Title: leu-6 – Leucine--tRNA ligase, cytoplasmic, Neurospora crassa [P10857]

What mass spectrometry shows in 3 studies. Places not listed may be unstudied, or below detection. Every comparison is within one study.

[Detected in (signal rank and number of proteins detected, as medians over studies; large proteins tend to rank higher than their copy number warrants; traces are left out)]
mycelium [rank 22 of 3600 (1 study)]
conidia [rank 35 of 3600 (1 study)]
cultured cells [rank 78 of 3200 (2 studies, 41 to 110)]